Staphylococcus aureus Signal recognition particle protein (ffh)

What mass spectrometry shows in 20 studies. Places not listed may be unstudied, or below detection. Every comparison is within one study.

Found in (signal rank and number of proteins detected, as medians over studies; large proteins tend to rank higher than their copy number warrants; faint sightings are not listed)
cultured cells  rank 390 of 1300 (18 studies, middle half 280 to 420)

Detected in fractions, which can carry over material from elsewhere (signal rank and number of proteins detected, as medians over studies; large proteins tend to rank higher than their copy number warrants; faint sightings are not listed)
cultured cells, cell surface  rank 170 of 660 (2 studies)

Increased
crizotinib (0.5x MIC, 2 h) vs untreated [S. aureus Newman cultured in TSB]: 1.5x (n=3)
growth in milk vs growth on bovine serum [Staphylococcus aureus JE2 (MRSA) cultures grown on agar]: 1.7x (n=5)

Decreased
growth on bovine serum vs growth on BHI [Staphylococcus aureus JE2 (MRSA) cultures grown on agar]: 1.5x (n=5)